# Alanine--tRNA ligase (LOC123086285) in Triticum aestivum

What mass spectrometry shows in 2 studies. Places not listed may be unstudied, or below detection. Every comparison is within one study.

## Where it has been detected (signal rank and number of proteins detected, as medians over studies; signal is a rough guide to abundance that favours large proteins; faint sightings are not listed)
wheat flour; #600 of 1900 (1 study)
sourdough bread (microbial community with Triticum aestivum); #960 of 1800 (1 study)
leaf; #1700 of 4100 (1 study)
sourdough (microbial community with Triticum aestivum); #1500 of 2500 (1 study)

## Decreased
leaves of hydroponically grown wheat seedlings (cultivar Leningradskaya 6) | drought (20% PEG-6000, 8 days) vs control | 1.4× (n=3)